## ABHD12 Lysophosphatidylserine lipase ABHD12 in Bos taurus

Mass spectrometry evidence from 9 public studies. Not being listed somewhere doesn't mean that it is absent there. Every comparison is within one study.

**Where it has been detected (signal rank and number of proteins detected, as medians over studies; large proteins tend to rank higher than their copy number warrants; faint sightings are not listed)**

embryo: no. 440 of 1700 (1 study)
4-6 cell embryo: no. 510 of 1600 (1 study)
granulosa cells: no. 820 of 4100 (1 study)
8-12 cell embryo: no. 510 of 1600 (1 study)
corpus luteum: no. 720 of 1700 (1 study)
rumen epithelium: no. 1000 of 3000 (1 study)
blastocyst: no. 1200 of 2200 (2 studies, 1100 to 1300)
arcuate nucleus: no. 1800 of 4300 (1 study)
kidney: no. 3000 of 5200 (1 study)
anterior pituitary: no. 2600 of 3800 (1 study)